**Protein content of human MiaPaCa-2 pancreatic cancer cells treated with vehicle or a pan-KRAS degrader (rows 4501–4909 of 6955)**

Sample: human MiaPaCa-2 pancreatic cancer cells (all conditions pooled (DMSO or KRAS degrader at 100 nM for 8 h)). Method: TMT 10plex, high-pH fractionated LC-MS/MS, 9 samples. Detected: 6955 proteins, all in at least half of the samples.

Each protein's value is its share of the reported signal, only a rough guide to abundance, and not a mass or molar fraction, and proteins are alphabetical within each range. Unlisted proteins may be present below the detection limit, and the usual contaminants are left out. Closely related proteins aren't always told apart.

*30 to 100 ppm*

- AAGAB
- ABCB8
- ABI2
- ABT1
- ACAD8
- ACBD5
- ACSS1
- ACYP2
- AFTPH
- AGTRAP
- AMBRA1
- ANAPC10
- ANKRD26
- ANTXR2
- AP1G2
- APBA3
- ARB2A
- ARL6IP4
- ARL6IP5
- ASCC2
- ATF2
- ATP13A3
- ATXN3
- AURKB
- BACH1
- BCL9L
- BEND3
- BLM
- BLOC1S3
- BMERB1
- BOD1
- BRD7
- BTN2A1
- C1GALT1C1
- C1orf174
- CASKIN2
- CBLL1
- CC2D1B
- CCDC102A
- CCDC71L
- CCDC90B
- CDC42EP1
- CDK5RAP1
- CDR2L
- CENPB
- CENPV
- CEP44
- CEP76
- CETN3
- CGGBP1
- CHEK1
- CHRAC1
- CLEC16A
- CLSPN
- CMTR2
- CNOT11
- CNOT2
- CNOT6
- COMMD4
- COMMD5
- CPPED1
- CRYZL1
- CSTF2T
- CTNNAL1
- CYB5A
- D2HGDH
- DENND10/DENND10P1
- DENND5A
- DHCR7
- DNAJB14
- DNAJC25
- DPP7
- DPP8
- DYNC2I2
- EEF1AKMT1
- EFR3A
- ERCC4
- ETNK1
- EVI5L
- EXO1
- EXOC6B
- EXOSC5
- FBXO30
- FBXO6
- FCGRT
- FDX1
- FHIP2A
- FNIP1
- FOXK2
- FPGS
- GALK2
- GCAT
- GCC1
- GCLC
- GGH
- GMEB2
- GMPPB
- GNG5
- GOSR2
- GPN1
- GPN3
- GPX4
- HAUS7
- HAX1
- HINT2
- HIRIP3
- HPDL
- HS1BP3
- HSPA12A
- IBA57
- IDH3G
- IFT43
- INPP5F
- INTS12
- IP6K1
- ITGA5
- JADE3
- JUNB
- JUP
- KATNA1
- KBTBD6
- KCTD10
- KHDC4
- KIAA1143
- LAMTOR2
- LCMT1
- LDAH
- LIMK1
- LSM3
- MACO1
- MAN1B1
- MAP4K4
- MAPRE3
- MBP
- MCM10
- MED10
- MED4
- MED6
- METTL14
- METTL17
- MMTAG2
- MRPL30
- MRPL34
- MRPL50
- MRPL53
- MRPL57
- MRPS10
- MRPS17
- MRTFB
- MTFP1
- MTHFS
- MXRA7
- MYSM1
- NARF
- NDUFA6
- NEIL2
- NFYC
- NHEJ1
- NKIRAS1
- NOTCH2
- NRM
- NSUN6
- NUBP2
- NUBPL
- NXN
- OMA1
- OS9
- P3H2
- PARL
- PDRG1
- PEX6
- PHF1
- PI4K2B
- PIGK
- PLA2G15
- PLEKHM2
- PPM1A
- PPP1R14A
- PPP1R37
- PRDM8
- PTGES
- PTPN9
- PWWP2A
- R3HDM1
- RAB12
- RAP2C
- RERE
- RETREG3
- RNF220
- RPL22L1
- RPL36AL
- RPP40
- SAMD1
- SCAI
- SCRN3
- SDC4
- SDF2L1
- SENP1
- SEPTIN6
- SERF2
- SKP2
- SLC19A1
- SLC20A1
- SLC29A1
- SLC2A3/SLC2A14
- SLC33A1
- SLC38A10
- SLC39A3
- SLC44A2
- SMAD3
- SP3
- SPDL1
- SSH3
- STARD7
- STXBP4
- SYPL1
- TADA3
- TAF6L
- TAMM41
- TBC1D10A
- TBCEL
- TCEANC2
- TEAD1
- TENT4B
- TFDP1
- TIMM10
- TIMM17A
- TM7SF2
- TMED1
- TMED8
- TMEM168
- TMEM59
- TMEM97
- TOM1L2
- TPM1
- TPRN
- TRAM1
- TRIM27
- TRIOBP
- TSC22D4
- TTC7B
- TWNK
- TXNIP
- TYK2
- UBE2L6
- UBP1
- UPP1
- UQCC1
- VWA5A
- WWTR1
- XPR1
- ZCRB1
- ZNF330
- ZNHIT3
- ZYG11B

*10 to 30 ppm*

- ABAT
- AGAP3
- AIF1L
- AIFM2
- AKAP11
- AKAP13
- AMOTL2
- ANGEL1
- ANKMY2
- ANKRD44
- ANKRD52
- ARHGAP21
- ARID3A
- ARID4A
- ARL6IP1
- ATP11B
- ATP5MJ
- ATP6V0C
- AVL9
- B3GALT6
- BCKDK
- BOK
- BOLA3
- BPGM
- BRWD1
- CAMKK2
- CASTOR2
- CD58
- CDK8
- CEP78
- CERS6
- CES2
- CGREF1
- CHCHD6
- CIR1
- CLCN3
- CMTM6
- COX19
- CST3
- CTSV
- CUSTOS
- DHRS1
- DNAJC16
- DPY30
- DSN1
- EIF4EBP1
- EML3
- ENGASE
- ENTPD6
- EPHA7
- ERCC1
- ESPL1
- FAM177A1
- FAM32A
- FBXL20
- FBXO11
- FGFR1OP2
- FITM2
- FXN
- GATD1
- GDPD1
- GEMIN8
- GLTP
- GMNN
- GORAB
- HEATR6
- HMG20A
- HMG20B
- IL13RA1
- KDM5A
- L3MBTL2
- LEMD3
- LIX1L
- LSM7
- LYRM2
- MBIP
- MED25
- MEX3D
- MFSD10
- MRPL23
- MRPL51
- MSL1
- MTIF3
- MUC1
- MZT2B/MZT2A
- NDUFA11
- NDUFA3
- NDUFB8
- NDUFS5
- NET1
- NEURL4
- NOPCHAP1
- NPAT
- NRF1
- NSD3
- NSMCE2
- NT5C3B
- NUDT15
- ODF2
- OSTC
- OSTM1
- PDP1
- PHF23
- PIGU
- PIMREG
- PIP5K1C
- PLAU
- PLXND1
- PMFBP1
- PMM1
- PMS2
- PNPO
- POGK
- POLR2M
- PPFIBP2
- PYGO2
- RAB11FIP5
- RAB29
- RBL1
- RBM23
- RNASET2
- RPS19BP1
- RPUSD4
- RRAS
- SATB1
- SDHAF2
- SFT2D3
- SGF29
- SIRT5
- SLC25A32
- SLC5A6
- SLC9A6
- SLX9
- SPG21
- STRA6
- TAF10
- TEX30
- TK2
- TMEM120A
- TMEM245
- TMUB2
- TSC1
- UBTD1
- UCKL1
- UNC13B
- USP25
- USP32
- UXT
- VKORC1
- WBP4
- YIF1A
- ZKSCAN1
- ZNF106
- ZZZ3